# Homo sapiens TAZ Tafazzin family protein [A0A0S2Z4E6]

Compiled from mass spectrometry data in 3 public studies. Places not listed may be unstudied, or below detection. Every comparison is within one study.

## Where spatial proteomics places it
mitochondrion; NCI-H1568 cells, NCI-H1975 cells, NCI-H2009 cells, NCI-H727 cells, SGBS adipocytes

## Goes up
human Ff-I01 iPSCs differentiated into hepatocyte-like cells in 2D culture; day 17 of differentiation vs day 0 iPSCs: 3.3× (n=2)
human Ff-I01 iPSCs differentiated into hepatocyte-like cells in 2D culture; day 21 of differentiation vs day 0 iPSCs: 2.5× (n=3)